COX6C COX6C domain-containing protein, Gallus gallus

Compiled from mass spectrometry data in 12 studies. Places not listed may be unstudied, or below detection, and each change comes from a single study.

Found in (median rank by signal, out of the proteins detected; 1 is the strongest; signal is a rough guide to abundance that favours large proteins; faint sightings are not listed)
- brain: no. 120 of 6300 (1 study)
- liver: no. 170 of 3300 (2 studies, 82 to 250)
- chondrogenic micromass culture: no. 280 of 5900 (1 study)
- breast muscle: no. 340 of 840 (2 studies, 270 to 400)
- DT40 cells: no. 860 of 5100 (2 studies, 520 to 1200)
- midbrain: no. 1100 of 5800 (1 study)
- skeletal muscle: no. 560 of 1000 (1 study)
- bursa of Fabricius (Gallus gallus with Reticuloendotheliosis virus): no. 2500 of 5600 (1 study)

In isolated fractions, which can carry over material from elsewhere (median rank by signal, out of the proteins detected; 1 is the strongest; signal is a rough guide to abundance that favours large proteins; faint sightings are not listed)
- pectoralis major muscle, sarcoplasmic reticulum: no. 320 of 1700 (1 study)

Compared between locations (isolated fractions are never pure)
- migrasomes (trypsin) vs cell body — Gallus gallus embryo cells — 2.7× higher (n=2)